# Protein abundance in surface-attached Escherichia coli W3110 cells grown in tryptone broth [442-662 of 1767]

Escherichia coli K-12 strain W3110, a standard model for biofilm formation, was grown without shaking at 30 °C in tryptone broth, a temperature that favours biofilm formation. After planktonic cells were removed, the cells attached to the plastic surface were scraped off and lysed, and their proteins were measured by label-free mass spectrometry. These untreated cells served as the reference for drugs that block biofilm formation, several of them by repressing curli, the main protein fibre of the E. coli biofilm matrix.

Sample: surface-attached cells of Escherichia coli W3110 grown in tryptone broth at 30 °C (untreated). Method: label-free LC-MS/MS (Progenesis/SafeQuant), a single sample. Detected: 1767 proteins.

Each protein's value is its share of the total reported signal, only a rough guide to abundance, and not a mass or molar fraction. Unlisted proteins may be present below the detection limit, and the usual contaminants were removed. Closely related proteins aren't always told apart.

* purM – Phosphoribosylformylglycinamidine cyclo-ligase [P08178]  310 ppm
* dhaK – PEP-dependent dihydroxyacetone kinase, dihydroxyacetone-binding subunit DhaK [P76015]  310 ppm
* yiaF – Uncharacterized protein YiaF [P0ADK0]  310 ppm
* pdxI – Pyridoxine 4-dehydrogenase [P25906]  310 ppm
* tyrS – Tyrosine--tRNA ligase [P0AGJ9]  310 ppm
* tsx – Nucleoside-specific channel-forming protein Tsx [P0A927]  310 ppm
* ppiA – Peptidyl-prolyl cis-trans isomerase A [P0AFL3]  310 ppm
* fbp – Fructose-1,6-bisphosphatase class 1 [P0A993]  310 ppm
* rhlB – ATP-dependent RNA helicase RhlB [P0A8J8]  300 ppm
* ribE – 6,7-dimethyl-8-ribityllumazine synthase [P61714]  300 ppm
* cysQ – 3'(2'),5'-bisphosphate nucleotidase CysQ [P22255]  300 ppm
* qorA – Quinone oxidoreductase 1 [P28304]  300 ppm
* hinT – Purine nucleoside phosphoramidase [P0ACE7]  300 ppm
* yicC – Endoribonuclease YicC [P23839]  300 ppm
* deoA – Thymidine phosphorylase [P07650]  300 ppm
* ydjA – Putative NAD(P)H nitroreductase YdjA [P0ACY1]  300 ppm
* lepA – Elongation factor 4 [P60785]  300 ppm
* cpxR – Transcriptional regulatory protein CpxR [P0AE88]  290 ppm
* rnr – Ribonuclease R [P21499]  290 ppm
* pdxB – Erythronate-4-phosphate dehydrogenase [P05459]  290 ppm
* uvrA – UvrABC system protein A [P0A698]  290 ppm
* ydcJ – 2-oxoadipate dioxygenase/decarboxylase [P76097]  290 ppm
* yibN – Uncharacterized protein YibN [P0AG27]  290 ppm
* slp – Outer membrane protein Slp [P37194]  290 ppm
* proQ – RNA chaperone ProQ [P45577]  290 ppm
* accB – Biotin carboxyl carrier protein of acetyl-CoA carboxylase [P0ABD8]  280 ppm
* hdeB – Acid stress chaperone HdeB [P0AET2]  280 ppm
* gmhA – Phosphoheptose isomerase [P63224]  280 ppm
* mlaC – Intermembrane phospholipid transport system binding protein MlaC [P0ADV7]  280 ppm
* curA – NADPH-dependent curcumin reductase [P76113]  280 ppm
* dsbA – Thiol:disulfide interchange protein DsbA [P0AEG4]  280 ppm
* fadE – Acyl-coenzyme A dehydrogenase [Q47146]  270 ppm
* yebF – Protein YebF [P33219]  270 ppm
* rodZ – Cytoskeleton protein RodZ [P27434]  270 ppm
* sodC – Superoxide dismutase [Cu-Zn] [P0AGD1]  270 ppm
* dppF – Dipeptide transport ATP-binding protein DppF [P37313]  270 ppm
* clpX – ATP-dependent Clp protease ATP-binding subunit ClpX [P0A6H1]  270 ppm
* wzzB – Chain length determinant protein [P76372]  270 ppm
* yjeI – Uncharacterized protein YjeI [P0AF70]  260 ppm
* grxD – Glutaredoxin 4 [P0AC69]  260 ppm
* purT – Formate-dependent phosphoribosylglycinamide formyltransferase [P33221]  260 ppm
* acrB – Multidrug efflux pump subunit AcrB [P31224]  260 ppm
* argG – Argininosuccinate synthase [P0A6E4]  260 ppm
* sodB – Superoxide dismutase [Fe] [P0AGD3]  260 ppm
* trxB – Thioredoxin reductase [P0A9P4]  260 ppm
* pepP – Xaa-Pro aminopeptidase [P15034]  260 ppm
* hslO – 33 kDa chaperonin [P0A6Y5]  260 ppm
* ldhA – D-lactate dehydrogenase [P52643]  260 ppm
* msrA – Peptide methionine sulfoxide reductase MsrA [P0A744]  250 ppm
* metK – S-adenosylmethionine synthase [P0A817]  250 ppm
* rplW – Large ribosomal subunit protein uL23 [P0ADZ0]  250 ppm
* yfiF – Uncharacterized tRNA/rRNA methyltransferase YfiF [P0AGJ5]  250 ppm
* mppA – Periplasmic murein peptide-binding protein MppA [P77348]  250 ppm
* yniA – Probable ketoamine kinase YniA [P77739]  240 ppm
* yajO – 1-deoxyxylulose-5-phosphate synthase YajO [P77735]  240 ppm
* purR – HTH-type transcriptional repressor PurR [P0ACP7]  240 ppm
* lhgD – L-2-hydroxyglutarate dehydrogenase [P37339]  240 ppm
* actP – Cation/acetate symporter ActP [P32705]  240 ppm
* yggX – Probable Fe(2+)-trafficking protein [P0A8P3]  240 ppm
* yfgM – Ancillary SecYEG translocon subunit [P76576]  240 ppm
* psiF – Phosphate starvation-inducible protein PsiF [P0AFM4]  240 ppm
* rfbA – Glucose-1-phosphate thymidylyltransferase 1 [P37744]  240 ppm
* proA – Gamma-glutamyl phosphate reductase [P07004]  240 ppm
* lpxA – Acyl-[acyl-carrier-protein]--UDP-N-acetylglucosamine O-acyltransferase [P0A722]  240 ppm
* lrp – Leucine-responsive regulatory protein [P0ACJ0]  240 ppm
* ghrB – Glyoxylate/hydroxypyruvate reductase B [P37666]  230 ppm
* moaB – Molybdenum cofactor biosynthesis protein B [P0AEZ9]  230 ppm
* rfbB – dTDP-glucose 4,6-dehydratase 1 [P37759]  230 ppm
* cstA – Peptide transporter CstA [P15078]  230 ppm
* ushA – Protein UshA [P07024]  230 ppm
* nuoI – NADH-quinone oxidoreductase subunit I [P0AFD6]  230 ppm
* ddpA – Probable D,D-dipeptide-binding periplasmic protein DdpA [P76128]  230 ppm
* gcd – Quinoprotein glucose dehydrogenase [P15877]  230 ppm
* yihI – Der GTPase-activating protein YihI [P0A8H6]  230 ppm
* thrC – Threonine synthase [P00934]  230 ppm
* ptsG – PTS system glucose-specific EIICB component [P69786]  230 ppm
* mtnN – 5'-methylthioadenosine/S-adenosylhomocysteine nucleosidase [P0AF12]  220 ppm
* dcp – Dipeptidyl carboxypeptidase [P24171]  220 ppm
* hisJ – Histidine-binding periplasmic protein [P0AEU0]  220 ppm
* argS – Arginine--tRNA ligase [P11875]  220 ppm
* rplT – Large ribosomal subunit protein bL20 [P0A7L3]  220 ppm
* csgC – Curli assembly protein CsgC [P52107]  220 ppm
* yajG – Uncharacterized lipoprotein YajG [P0ADA5]  220 ppm
* blc – Outer membrane lipoprotein Blc [P0A901]  220 ppm
* rmf – Ribosome modulation factor [P0AFW2]  220 ppm
* yciO – Uncharacterized protein YciO [P0AFR4]  220 ppm
* ftsY – Signal recognition particle receptor FtsY [P10121]  220 ppm
* hfq – RNA-binding protein Hfq [P0A6X3]  220 ppm
* lpoA – Penicillin-binding protein activator LpoA [P45464]  210 ppm
* maeA – NAD-dependent malic enzyme [P26616]  210 ppm
* gatC – PTS system galactitol-specific EIIC component [P69831]  210 ppm
* secD – Protein translocase subunit SecD [P0AG90]  210 ppm
* nfsB – Oxygen-insensitive NAD(P)H nitroreductase [P38489]  210 ppm
* dppD – Dipeptide transport ATP-binding protein DppD [P0AAG0]  210 ppm
* bglA – 6-phospho-beta-glucosidase BglA [Q46829]  210 ppm
* prc – Tail-specific protease [P23865]  210 ppm
* yeaD – Putative glucose-6-phosphate 1-epimerase [P39173]  210 ppm
* rcsF – Outer membrane lipoprotein RcsF [P69411]  210 ppm
* purD – Phosphoribosylamine--glycine ligase [P15640]  210 ppm
* glgA – Glycogen synthase [P0A6U8]  210 ppm
* yghA – Uncharacterized oxidoreductase YghA [P0AG84]  200 ppm
* pheA – Bifunctional chorismate mutase/prephenate dehydratase [P0A9J8]  200 ppm
* ynhG – Probable L,D-transpeptidase YnhG [P76193]  200 ppm
* nuoE – NADH-quinone oxidoreductase subunit E [P0AFD1]  200 ppm
* uvrC – UvrABC system protein C [P0A8G0]  200 ppm
* aroK – Shikimate kinase 1 [P0A6D7]  200 ppm
* manA – Mannose-6-phosphate isomerase [P00946]  200 ppm
* yfeX – Dye-decolorizing peroxidase YfeX [P76536]  200 ppm
* nrdB – Ribonucleoside-diphosphate reductase 1 subunit beta [P69924]  200 ppm
* fdoH – Formate dehydrogenase-O iron-sulfur subunit [P0AAJ5]  200 ppm
* pntB – NAD(P) transhydrogenase subunit beta [P0AB67]  200 ppm
* yjgR – Uncharacterized protein YjgR [P39342]  200 ppm
* der – GTPase Der [P0A6P5]  200 ppm
* csgD – CsgBAC operon transcriptional regulatory protein [P52106]  200 ppm
* bolA – DNA-binding transcriptional regulator BolA [P0ABE2]  200 ppm
* ycfP – UPF0227 protein YcfP [P0A8E1]  200 ppm
* lptB – Lipopolysaccharide export system ATP-binding protein LptB [P0A9V1]  190 ppm
* iscU – Iron-sulfur cluster assembly scaffold protein IscU [P0ACD4]  190 ppm
* ybeL – Uncharacterized protein YbeL [P0AAT9]  190 ppm
* ompW – Outer membrane protein W [P0A915]  190 ppm
* astA – Arginine N-succinyltransferase [P0AE37]  190 ppm
* mipA – MltA-interacting protein [P0A908]  190 ppm
* yehZ – Glycine betaine-binding protein YehZ [P33362]  190 ppm
* msrB – Peptide methionine sulfoxide reductase MsrB [P0A746]  190 ppm
* guaC – GMP reductase [P60560]  190 ppm
* oppB – Oligopeptide transport system permease protein OppB [P0AFH2]  190 ppm
* astB – N-succinylarginine dihydrolase [P76216]  190 ppm
* nuoB – NADH-quinone oxidoreductase subunit B [P0AFC7]  190 ppm
* yhhX – Uncharacterized oxidoreductase YhhX [P46853]  190 ppm
* gpt – Xanthine-guanine phosphoribosyltransferase [P0A9M5]  190 ppm
* glf – UDP-galactopyranose mutase [P37747]  190 ppm
* sdaA – L-serine dehydratase 1 [P16095]  190 ppm
* cycA – D-serine/D-alanine/glycine transporter [P0AAE0]  180 ppm
* tar – Methyl-accepting chemotaxis protein II [P07017]  180 ppm
* frmA – S-(hydroxymethyl)glutathione dehydrogenase [P25437]  180 ppm
* ybaB – Nucleoid-associated protein YbaB [P0A8B5]  180 ppm
* rpoS – RNA polymerase sigma factor RpoS [P13445]  180 ppm
* pdxJ – Pyridoxine 5'-phosphate synthase [P0A794]  180 ppm
* galM – Aldose 1-epimerase [P0A9C3]  180 ppm
* murA – UDP-N-acetylglucosamine 1-carboxyvinyltransferase [P0A749]  180 ppm
* zipA – Cell division protein ZipA [P77173]  180 ppm
* ybhC – Putative acyl-CoA thioester hydrolase YbhC [P46130]  180 ppm
* bamD – Outer membrane protein assembly factor BamD [P0AC02]  170 ppm
* rcsB – Transcriptional regulatory protein RcsB [P0DMC7]  170 ppm
* panC – Pantothenate synthetase [P31663]  170 ppm
* pspA – Phage shock protein A [P0AFM6]  170 ppm
* fmt – Methionyl-tRNA formyltransferase [P23882]  170 ppm
* elbB – Glyoxalase ElbB [P0ABU5]  170 ppm
* ybiB – Uncharacterized protein YbiB [P30177]  170 ppm
* suhB – Nus factor SuhB [P0ADG4]  170 ppm
* rpiA – Ribose-5-phosphate isomerase A [P0A7Z0]  170 ppm
* frdB – Fumarate reductase iron-sulfur subunit [P0AC47]  170 ppm
* gldA – Glycerol dehydrogenase [P0A9S5]  170 ppm
* nanA – N-acetylneuraminate lyase [P0A6L4]  170 ppm
* yjcH – Inner membrane protein YjcH [P0AF54]  170 ppm
* spy – Periplasmic chaperone Spy [P77754]  170 ppm
* yedD – Uncharacterized lipoprotein YedD [P31063]  170 ppm
* hldE – Bifunctional protein HldE [P76658]  170 ppm
* ybiS – Probable L,D-transpeptidase YbiS [P0AAX8]  170 ppm
* yebC – Probable transcriptional regulatory protein YebC [P0A8A0]  170 ppm
* amyA – Cytoplasmic alpha-amylase [P26612]  160 ppm
* dolP – Outer membrane lipoprotein DolP [P64596]  160 ppm
* btuB – Vitamin B12 transporter BtuB [P06129]  160 ppm
* rpe – Ribulose-phosphate 3-epimerase [P0AG07]  160 ppm
* ytfJ – Uncharacterized protein YtfJ [P39187]  160 ppm
* ffh – Signal recognition particle protein [P0AGD7]  160 ppm
* minE – Cell division topological specificity factor [P0A734]  160 ppm
* glgB – 1,4-alpha-glucan branching enzyme GlgB [P07762]  160 ppm
* rraA – Regulator of ribonuclease activity A [P0A8R0]  160 ppm
* yeiP – Elongation factor P-like protein [P0A6N8]  160 ppm
* rraB – Regulator of ribonuclease activity B [P0AF90]  160 ppm
* mgtA – Magnesium-transporting ATPase, P-type 1 [P0ABB8]  160 ppm
* hisB – Histidine biosynthesis bifunctional protein HisB [P06987]  160 ppm
* menB – 1,4-dihydroxy-2-naphthoyl-CoA synthase [P0ABU0]  150 ppm
* fadD – Long-chain-fatty-acid--CoA ligase [P69451]  150 ppm
* xdhD – Probable hypoxanthine oxidase XdhD [Q46814]  150 ppm
* ubiE – Ubiquinone/menaquinone biosynthesis C-methyltransferase UbiE [P0A887]  150 ppm
* dnaN – Beta sliding clamp [P0A988]  150 ppm
* yeaH – UPF0229 protein YeaH [P76235]  150 ppm
* hemY – Protein HemY [P0ACB7]  150 ppm
* ycbX – Uncharacterized protein YcbX [P75863]  150 ppm
* tsr – Methyl-accepting chemotaxis protein I [P02942]  150 ppm
* rnb – Exoribonuclease 2 [P30850]  150 ppm
* ispG – 4-hydroxy-3-methylbut-2-en-1-yl diphosphate synthase (flavodoxin) [P62620]  150 ppm
* ftsA – Cell division protein FtsA [P0ABH0]  150 ppm
* mukB – Chromosome partition protein MukB [P22523]  150 ppm
* rapA – RNA polymerase-associated protein RapA [P60240]  150 ppm
* prfC – Peptide chain release factor RF3 [P0A7I4]  150 ppm
* yggN – Uncharacterized protein YggN [P0ADS9]  150 ppm
* serA – D-3-phosphoglycerate dehydrogenase [P0A9T0]  150 ppm
* ndh – Type II NADH:quinone oxidoreductase [P00393]  150 ppm
* ybeD – UPF0250 protein YbeD [P0A8J4]  140 ppm
* glnQ – Glutamine transport ATP-binding protein GlnQ [P10346]  140 ppm
* fdx – 2Fe-2S ferredoxin [P0A9R4]  140 ppm
* dcyD – D-cysteine desulfhydrase [P76316]  140 ppm
* galE – UDP-glucose 4-epimerase [P09147]  140 ppm
* entB – Enterobactin synthase component B [P0ADI4]  140 ppm
* lpoB – Penicillin-binding protein activator LpoB [P0AB38]  140 ppm
* gnsB – Protein GnsB [P77695]  140 ppm
* yhbO – Protein/nucleic acid deglycase 2 [P45470]  140 ppm
* yccU – Uncharacterized protein YccU [P75874]  140 ppm
* ygfB – UPF0149 protein YgfB [P0A8C4]  140 ppm
* loiP – Metalloprotease LoiP [P25894]  140 ppm
* dxs – 1-deoxy-D-xylulose-5-phosphate synthase [P77488]  140 ppm
* lptE – LPS-assembly lipoprotein LptE [P0ADC1]  140 ppm
* psd – Phosphatidylserine decarboxylase proenzyme [P0A8K1]  140 ppm
* obgE – GTPase ObgE/CgtA [P42641]  140 ppm
* ppnN – Pyrimidine/purine nucleotide 5'-monophosphate nucleosidase [P0ADR8]  140 ppm
* modA – Molybdate-binding protein ModA [P37329]  140 ppm
* yciN – Protein YciN [P0AB61]  140 ppm
* gstB – Glutathione S-transferase GstB [P0ACA7]  140 ppm
* glk – Glucokinase [P0A6V8]  130 ppm
* yihX – Alpha-D-glucose 1-phosphate phosphatase YihX [P0A8Y3]  130 ppm
* codA – Cytosine deaminase [P25524]  130 ppm
* glgP – Glycogen phosphorylase [P0AC86]  130 ppm
* iraP – Anti-adapter protein IraP [P0AAN9]  130 ppm
* glmU – Bifunctional protein GlmU [P0ACC7]  130 ppm
* ucpA – Oxidoreductase UcpA [P37440]  130 ppm
* gcvH – Glycine cleavage system H protein [P0A6T9]  130 ppm
* pssA – CDP-diacylglycerol--serine O-phosphatidyltransferase PssA [P23830]  130 ppm
* trpA – Tryptophan synthase alpha chain [P0A877]  130 ppm